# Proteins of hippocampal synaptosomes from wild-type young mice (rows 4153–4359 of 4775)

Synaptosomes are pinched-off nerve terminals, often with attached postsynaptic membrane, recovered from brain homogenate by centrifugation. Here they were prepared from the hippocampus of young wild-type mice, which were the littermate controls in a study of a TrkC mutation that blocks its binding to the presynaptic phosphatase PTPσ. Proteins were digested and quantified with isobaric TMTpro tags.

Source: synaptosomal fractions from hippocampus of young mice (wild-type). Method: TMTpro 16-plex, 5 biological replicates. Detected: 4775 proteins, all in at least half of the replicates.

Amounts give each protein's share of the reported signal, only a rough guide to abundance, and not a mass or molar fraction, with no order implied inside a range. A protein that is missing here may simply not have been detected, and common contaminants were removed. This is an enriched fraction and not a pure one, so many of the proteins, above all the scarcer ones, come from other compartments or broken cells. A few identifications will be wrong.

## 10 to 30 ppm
Abca9 (ATP-binding cassette sub-family A member 9): known location: membrane; Abhd14b (Putative protein-lysine deacylase ABHD14B): known location: cytoplasm and nucleus; Abhd3 (Phospholipase ABHD3): known location: membrane; Abtb3 (Ankyrin repeat- and BTB/POZ domain-containing protein 3): known location: membrane; Adam9 (Disintegrin and metalloproteinase domain-containing protein 9): known location: cell membrane; Adar (Double-stranded RNA-specific adenosine deaminase): known location: cytoplasm and nucleus; Akap9 (A-kinase anchor protein 9): known location: Golgi and cytoplasm; Alg9 (Alpha-1,2-mannosyltransferase ALG9): known location: endoplasmic reticulum; Anapc2 (Anaphase-promoting complex subunit 2); Aplp1 (Amyloid beta precursor like protein 1): known location: cell membrane and cytoplasm; Arc (Activity-regulated cytoskeleton-associated protein): known location: extracellular vesicle membrane and postsynaptic cell membrane; Arel1 (Apoptosis-resistant E3 ubiquitin protein ligase 1); Arhgap25 (Rho GTPase-activating protein 25); Arhgef10 (Rho guanine nucleotide exchange factor 10); Atp11b (Phospholipid-transporting ATPase IF): known location: recycling endosome membrane and early endosome; B3glct (Beta-1,3-glucosyltransferase): known location: endoplasmic reticulum; Bace1 (Beta-secretase 1): known location: cell membrane and Golgi; Bet1l (BET1-like protein): known location: Golgi; Cacfd1 (Calcium channel flower homolog): known location: cell membrane and vesicle; Cc2d1b (Coiled-coil and C2 domain-containing protein 1B): known location: nucleus; Ccdc91 (Coiled-coil domain-containing protein 91): known location: membrane and Golgi; Cdv3 (Protein CDV3): known location: cytoplasm; Celf1 (CUGBP Elav-like family member 1): known location: nucleus and cytoplasm.
Cert1 (Ceramide transfer protein): known location: cytoplasm and Golgi; Chrm4 (Muscarinic acetylcholine receptor M4): known location: cell membrane and postsynaptic cell membrane; Cirbp (Cold-inducible RNA-binding protein): known location: nucleus and nucleoplasm; Clcn7 (H(+)/Cl(-) exchange transporter 7): known location: lysosome; Clmp (CXADR-like membrane protein): known location: cell junction and tight junction; Cpne8 (Copine-8); Cpq (Carboxypeptidase Q): known location: endoplasmic reticulum and Golgi; Cr1l (Complement component receptor 1-like protein): known location: membrane; Cth (Cystathionine gamma-lyase): known location: cytoplasm; Cyp7b1 (Cytochrome P450 7B1): known location: endoplasmic reticulum and microsome membrane; Dbh (Dopamine beta-hydroxylase): known location: cytoplasmic vesicle and secretory vesicle lumen; Dennd4b (DENN domain-containing protein 4B): known location: Golgi; Dennd5b (DENN domain-containing protein 5B): known location: membrane; Dffa (DNA fragmentation factor subunit alpha): known location: cytoplasm; Dglucy (D-glutamate cyclase, mitochondrial): known location: mitochondrion; Dvl3 (Segment polarity protein dishevelled homolog DVL-3): known location: cytoplasm; Eefsec (Selenocysteine-specific elongation factor): known location: cytoplasm and nucleus; Eeig2 (EEIG family member 2); Egfr (Epidermal growth factor receptor): known location: cell membrane and endoplasmic reticulum; Elac2 (Zinc phosphodiesterase ELAC protein 2): known location: mitochondrion and nucleus; Elp5 (Elongator complex protein 5): known location: nucleus and cytoplasm; Epg5 (Ectopic P granules protein 5 homolog): known location: cytoplasm and perinuclear region; Fa2h (Fatty acid 2-hydroxylase): known location: endoplasmic reticulum and microsome membrane.
Fah (Fumarylacetoacetase); Fam219a (Protein FAM219A); Fam241b (Protein FAM241B): known location: membrane; Fbxo6 (F-box only protein 6): known location: cytoplasm; Fermt3 (Fermitin family homolog 3): known location: cell projection and podosome; Fgb (Fibrinogen beta chain): known location: secreted; Fhip2a (FHF complex subunit HOOK interacting protein 2A); Flrt3 (Leucine-rich repeat transmembrane protein FLRT3): known location: cell membrane and presynaptic cell membrane; Focad (Focadhesin): known location: cell junction and focal adhesion; Fxyd7 (FXYD domain-containing ion transport regulator 7): known location: cell membrane; Galnt17 (Polypeptide N-acetylgalactosaminyltransferase 17): known location: Golgi; Gbe1 (1,4-alpha-glucan-branching enzyme); Ggps1 (Geranylgeranyl pyrophosphate synthase): known location: cytoplasm and perinuclear region; Gpld1 (Phosphatidylinositol-glycan-specific phospholipase D): known location: secreted; Gramd4 (GRAM domain-containing protein 4): known location: mitochondrion and endoplasmic reticulum; Hacl1 (2-hydroxyacyl-CoA lyase 1): known location: peroxisome; Hap1 (Huntingtin-associated protein 1): known location: cytoplasm and presynapse; Hpf1 (Histone PARylation factor 1): known location: chromosome and nucleus; Hrh1 (Histamine H1 receptor): known location: cell membrane; Hs2st1 (Heparan sulfate 2-O-sulfotransferase 1): known location: Golgi; Ica1l (Islet cell autoantigen 1-like protein); Il16 (Pro-interleukin-16): known location: secreted and cytoplasm; Ipo11 (Importin-11): known location: cytoplasm and nucleus.
Itgb2 (Integrin beta-2): known location: cell membrane and membrane raft; Kcnc2 (Voltage-gated potassium channel KCNC2): known location: cell membrane and membrane; Kcnh2/Kcnh7 (Voltage-gated inwardly rectifying potassium channel KCNH2): known location: cell membrane; Kcnj11 (ATP-sensitive inward rectifier potassium channel 11): known location: membrane; Ldah (Lipid droplet-associated hydrolase): known location: lipid droplet and endoplasmic reticulum; Lmnb2 (Lamin-B2): known location: nucleus; Lss (Lanosterol synthase): known location: endoplasmic reticulum; Magt1 (Dolichyl-diphosphooligosaccharide--protein glycosyltransferase subunit MAGT1): known location: cell membrane and endoplasmic reticulum; Man1a1 (Mannosyl-oligosaccharide 1,2-alpha-mannosidase IA): known location: Golgi; Map4k5 (Mitogen-activated protein kinase kinase kinase kinase 5): known location: cytoplasm; Miga2 (Mitoguardin 2): known location: mitochondrion; Mmab (Corrinoid adenosyltransferase MMAB): known location: mitochondrion; Mme (Neprilysin): known location: cell membrane; Mospd2 (Motile sperm domain-containing protein 2): known location: endoplasmic reticulum; Mtrex (Exosome RNA helicase MTR4): known location: nucleus and nucleoplasm; Myo16 (Unconventional myosin-XVI): known location: cytoplasm; Noct (Nocturnin): known location: cytoplasm and nucleus; Nudt8 (Mitochondrial coenzyme A diphosphatase NUDT8): known location: mitochondrion; Otud4 (OTU domain-containing protein 4): known location: cytoplasm and nucleus; Otulin (Ubiquitin thioesterase otulin): known location: cytoplasm; Pank4 (4'-phosphopantetheine phosphatase): known location: cytoplasm; Paqr4 (Progestin and adipoQ receptor family member 4): known location: Golgi; Parvb (Beta-parvin): known location: cell junction and focal adhesion.
Pdlim5 (PDZ and LIM domain protein 5): known location: postsynaptic density and presynapse; Pex26 (Peroxisome assembly protein 26): known location: peroxisome; Phlpp1 (PH domain leucine-rich repeat-containing protein phosphatase 1): known location: cytoplasm and membrane; Phyh (Phytanoyl-CoA dioxygenase, peroxisomal): known location: peroxisome; Pik3cb (Phosphatidylinositol 4,5-bisphosphate 3-kinase catalytic subunit beta isoform): known location: cytoplasm and nucleus; Pisd (Phosphatidylserine decarboxylase proenzyme, mitochondrial): known location: mitochondrion and cytoplasm; Pja1 (E3 ubiquitin-protein ligase Praja-1); Plekha7/Mlec (Pleckstrin homology domain-containing family A member 7): known location: cell junction and adherens junction; Plscr3 (Phospholipid scramblase 3): known location: mitochondrion and nucleus; Podxl2 (Podocalyxin-like protein 2): known location: membrane; Polrmt (DNA-directed RNA polymerase, mitochondrial): known location: mitochondrion; Porcn (Protein-serine O-palmitoleoyltransferase porcupine): known location: endoplasmic reticulum; Prrc1 (Protein PRRC1): known location: Golgi and cytoplasm; Ptcd2 (Pentatricopeptide repeat-containing protein 2, mitochondrial): known location: mitochondrion; Rab9a (Ras-related protein Rab-9A): known location: cell membrane and endoplasmic reticulum; Rabac1 (Prenylated Rab acceptor protein 1): known location: cell membrane and cytoplasm; Rasa2 (Ras GTPase-activating protein 2): known location: cell membrane; Rela (Transcription factor p65): known location: nucleus and cytoplasm; Ripor2 (Rho family-interacting cell polarization regulator 2): known location: cytoplasm and cytoskeleton; Rnf170 (E3 ubiquitin-protein ligase RNF170): known location: endoplasmic reticulum; Rplp2 (Large ribosomal subunit protein P2); Rps17 (Small ribosomal subunit protein eS17): known location: cytoplasm and nucleus; Rps19 (Small ribosomal subunit protein eS19): known location: cytoplasm and nucleus.
Rps21 (Small ribosomal subunit protein eS21): known location: cytoplasm and cytosol; Rps6ka5 (Ribosomal protein S6 kinase alpha-5): known location: nucleus; Scap (Sterol regulatory element-binding protein cleavage-activating protein): known location: endoplasmic reticulum and Golgi; Sco2 (Protein SCO2 homolog, mitochondrial): known location: mitochondrion; Sdf2 (Stromal cell-derived factor 2): known location: secreted; Sdf4 (45 kDa calcium-binding protein): known location: Golgi; Sec14l1 (SEC14-like protein 1): known location: cytoplasm and Golgi; Sec23b (Protein transport protein Sec23B): known location: cytoplasmic vesicle and copii-coated vesicle membrane; Selenof (Selenoprotein F): known location: endoplasmic reticulum; Sh2b1 (SH2B adapter protein 1): known location: cytoplasm and membrane; Sirt3 (NAD-dependent protein deacetylase sirtuin-3): known location: mitochondrion and cytoplasm; Slc25a29 (Mitochondrial basic amino acids transporter): known location: mitochondrion; Slc25a33 (Solute carrier family 25 member 33): known location: mitochondrion; Smc1a (Structural maintenance of chromosomes protein 1A): known location: nucleus and chromosome; Sos2 (Son of sevenless homolog 2); Srpk1 (SRSF protein kinase 1): known location: cytoplasm and nucleus; Stat5b (Signal transducer and activator of transcription 5B): known location: cytoplasm and nucleus; Stk25 (Serine/threonine-protein kinase 25): known location: cytoplasm and Golgi; Tbc1d1 (TBC1 domain family member 1): known location: nucleus; Thnsl2 (Threonine synthase-like 2); Tmem100 (Transmembrane protein 100): known location: cell membrane and membrane; Tmem132d (Transmembrane protein 132D): known location: membrane; Top3b (DNA topoisomerase 3-beta-1).
Trim37 (E3 ubiquitin-protein ligase TRIM37): known location: chromosome and cytoplasm; Trip12 (E3 ubiquitin-protein ligase TRIP12): known location: nucleus and nucleoplasm; Trpc5 (Short transient receptor potential channel 5): known location: cell membrane; Ttbk2/Ttbk1 (Tau-tubulin kinase 2): known location: cell projection and cilium; Ttc5 (Tetratricopeptide repeat protein 5): known location: nucleus and cytoplasm; Tyk2/Jak1 (Non-receptor tyrosine-protein kinase TYK2); Umps (Uridine 5'-monophosphate synthase); Unkl/Unk (Putative E3 ubiquitin-protein ligase UNKL): known location: cytoplasm and nucleus; Usp19 (Ubiquitin carboxyl-terminal hydrolase 19): known location: endoplasmic reticulum; Vps9d1 (VPS9 domain-containing protein 1); Wdr20 (WD repeat-containing protein 20): known location: cytoplasm and nucleus; Wdr41 (WD repeat-containing protein 41): known location: cytoplasm.

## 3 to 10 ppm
Ap1s2 (AP-1 complex subunit sigma-2): known location: Golgi and cytoplasmic vesicle membrane; Arrb2 (Beta-arrestin-2): known location: cytoplasm and nucleus; C3 (Complement C3): known location: secreted and cell surface; Cep131 (Centrosomal protein of 131 kDa): known location: cytoplasm and cytoskeleton; Cep97 (Centrosomal protein of 97 kDa): known location: cytoplasm and cytoskeleton; Cog8 (Conserved oligomeric Golgi complex subunit 8): known location: Golgi; Csmd3 (CUB and sushi domain-containing protein 3): known location: cell membrane; Cul9 (Cullin-9): known location: cytoplasm; Cx3cl1 (Fractalkine): known location: cell membrane and secreted; Dennd11 (DENN domain-containing protein 11); Dennd5a (DENN domain-containing protein 5A): known location: Golgi; Dner (Delta and Notch-like epidermal growth factor-related receptor): known location: cell membrane; Efnb3 (Ephrin-B3): known location: membrane; F11r (Junctional adhesion molecule A): known location: cell junction and tight junction; Fbxl17 (F-box/LRR-repeat protein 17): known location: cytoplasm and nucleus; Fchsd2 (F-BAR and double SH3 domains protein 2): known location: cytoplasm and cell junction; Ftl1 (Ferritin light chain 1): known location: cytoplasm and cytoplasmic vesicle; Gnptab (N-acetylglucosamine-1-phosphotransferase subunits alpha/beta): known location: Golgi; Golph3l (Golgi phosphoprotein 3-like): known location: Golgi; Gorasp1 (Golgi reassembly-stacking protein 1): known location: Golgi; Grin3a (Glutamate receptor ionotropic, NMDA 3A): known location: cell membrane and postsynaptic cell membrane; Grm4 (Metabotropic glutamate receptor 4): known location: cell membrane.
Gstm7 (Glutathione S-transferase Mu 7): known location: cytoplasm; Hnrnpul1 (Heterogeneous nuclear ribonucleoprotein U-like protein 1): known location: nucleus; Ilf3 (Interleukin enhancer-binding factor 3): known location: nucleus and nucleolus; Itgb5 (Integrin beta-5): known location: cell membrane; Lrrc8d (Volume-regulated anion channel subunit LRRC8D): known location: cell membrane and endoplasmic reticulum; Lrrtm3/Lrrtm4 (Leucine-rich repeat transmembrane neuronal protein 3): known location: cell membrane and postsynaptic cell membrane; Lsm2 (U6 snRNA-associated Sm-like protein LSm2): known location: nucleus; Mmp17 (Matrix metalloproteinase-17): known location: cell membrane and secreted; Naca (Nascent polypeptide-associated complex subunit alpha, muscle-specific form): known location: cytoplasm and nucleus; Ngly1 (Peptide-N(4)-(N-acetyl-beta-glucosaminyl)asparagine amidase): known location: cytoplasm; Npdc1 (Neural proliferation differentiation and control protein 1): known location: membrane; Nufip2 (FMR1-interacting protein NUFIP2): known location: nucleus and cytoplasm; Opalin (Opalin): known location: cell membrane; Pdpn (Podoplanin): known location: membrane and cell projection; Plcg2 (1-phosphatidylinositol 4,5-bisphosphate phosphodiesterase gamma-2): known location: membrane raft; Ppp2r5b (Serine/threonine-protein phosphatase 2A 56 kDa regulatory subunit beta isoform): known location: cytoplasm; Prkcq/Prkcd (Protein kinase C theta type): known location: cytoplasm and cell membrane; Ptk7 (Inactive tyrosine-protein kinase 7): known location: membrane and cell junction; Ptpmt1 (Phosphatidylglycerophosphatase and protein-tyrosine phosphatase 1): known location: mitochondrion; Rab13 (Ras-related protein Rab-13): known location: cell membrane and cytoplasmic vesicle membrane; Rbbp7 (Histone-binding protein RBBP7): known location: nucleus; Samd14 (Sterile alpha motif domain-containing protein 14).
Sf3b3 (Splicing factor 3B subunit 3): known location: nucleus; Sirt5 (NAD-dependent protein deacylase sirtuin-5, mitochondrial): known location: mitochondrion and cytoplasm; Slc17a8 (Vesicular glutamate transporter 3): known location: cytoplasmic vesicle and secretory vesicle; Srgap1 (SLIT-ROBO Rho GTPase-activating protein 1); St7 (Suppressor of tumorigenicity 7 protein): known location: membrane; Tmem131 (Transmembrane protein 131): known location: membrane; Tprkb (EKC/KEOPS complex subunit Tprkb): known location: cytoplasm and cytosol; Tspyl4 (Testis-specific Y-encoded-like protein 4); Wdtc1 (WD and tetratricopeptide repeats protein 1); Xk (Endoplasmic reticulum membrane adapter protein XK): known location: endoplasmic reticulum; Xkr7 (XK-related protein 7): known location: cell membrane; Zdbf2 (DBF4-type zinc finger-containing protein 2 homolog); Zfr (Zinc finger RNA-binding protein): known location: nucleus and cytoplasm.